**Trp53inp1 (Tumor protein p53-inducible nuclear protein 1) in Mus musculus**

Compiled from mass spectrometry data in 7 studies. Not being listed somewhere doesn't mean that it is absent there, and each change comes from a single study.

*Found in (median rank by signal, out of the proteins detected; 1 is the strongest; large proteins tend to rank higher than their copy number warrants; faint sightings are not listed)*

* embryonic stem cells  #3300 of 6300 (2 studies, 1100 to 5500)
* CD4+ T cells  #4800 of 6900 (2 studies, 4300 to 5300)

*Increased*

* TLR9 ligand added vs none, in wild-type B cells stimulated with anti-IgM and anti-CD40 — splenic CD23+ B cells from mice, purified and stimulated in vitro — 1.9-fold (n=4)
* TLR9 ligand added vs none, in Rock1 knockout B cells stimulated with anti-IgM and anti-CD40 — splenic CD23+ B cells from mice, purified and stimulated in vitro — 2.1-fold (n=4)
* Ndufs4 knockout vs non-targeting control — allograft tumors of mouse melanoma cells grown in C57BL/6 mice — 2.7-fold (n=4)

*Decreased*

* FOXK1 overexpression vs empty vector, both activated with CD3/CD28 for 24 h — primary CD4+ T cells from mice transduced with a Foxk1 vector vs primary CD4+ T cells from mice transduced with an empty vector — 1.7-fold (n=4)
* CD3/CD28 activation for 24 h vs non-stimulated, empty vector — primary CD4+ T cells from mice transduced with an empty vector — 2.5-fold (n=4)
* CD3/CD28 activation for 48 h vs non-stimulated, empty vector — primary CD4+ T cells from mice transduced with an empty vector — 2.5-fold (n=4)
* CD3/CD28 stimulation for 48 h vs not stimulated, Foxk1 knockout — CD8+ T cells from wild-type mice — quantified only in KO unstimulated (n=4)